ALG1, Chitobiosyldiphosphodolichol beta-mannosyltransferase, Saccharomyces cerevisiae

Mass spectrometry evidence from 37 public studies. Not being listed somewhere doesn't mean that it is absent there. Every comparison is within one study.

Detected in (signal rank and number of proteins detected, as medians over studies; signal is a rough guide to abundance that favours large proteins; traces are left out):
• cultured cells  rank 2100 of 3800 (30 studies, middle half 1900 to 2400)

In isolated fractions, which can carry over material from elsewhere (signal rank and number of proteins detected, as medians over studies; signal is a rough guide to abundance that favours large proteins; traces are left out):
• cultured cells, ER membranes, Rtn1 immunoisolation  rank 130 of 1600 (1 study)
• cultured cells, ER membranes, Elo3 immunoisolation  rank 290 of 2100 (1 study)
• cultured cells, carbonate-washed membranes  rank 570 of 2900 (1 study)
• cultured cells, nucleus  rank 660 of 3400 (1 study)
• cultured cells, vacuolar membrane  rank 620 of 2600 (1 study)
• cultured cells, 6,000 g pellet  rank 990 of 4000 (1 study)

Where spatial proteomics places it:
• endoplasmic reticulum  yeast cells

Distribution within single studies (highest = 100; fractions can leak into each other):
• fractions of cultured cells: ER membranes, Rtn1 immunoisolation 100, carbonate-washed membranes 15, crude membranes 6, whole 3
• fractions of cultured cells: 6,000 g pellet 100, 3,000 g pellet 86, 1,000 g pellet 76, 12,000 g pellet 49, down to 24,000 g pellet 9

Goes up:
• chromatin fraction of alpha-factor G1-arrested Saccharomyces cerevisiae cells; Zeocin vs untreated, in wild-type cells: 1.4× (n=3)

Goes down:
• clarified lysate of Saccharomyces cerevisiae BY4742 cells from log-phase culture; desiccated and rehydrated soluble fraction vs total lysate: 4.6× (n=3)

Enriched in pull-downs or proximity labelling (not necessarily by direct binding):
• anti-HA pull-downs from Saccharomyces cerevisiae cell lysates; HA-PUB1 mutant N pull-down vs background control pull-down: 2.7× (n=5)

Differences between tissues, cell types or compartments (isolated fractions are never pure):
• Saccharomyces cerevisiae cells expressing Elo3 bait grown in SCD complete medium; Elo3-isolated ER membranes vs whole cell lysate: 16× higher (n=3)
• Saccharomyces cerevisiae cells expressing Rtn1 bait grown in SCD complete medium; Rtn1-isolated ER membranes vs whole cell lysate: 13× higher (n=3)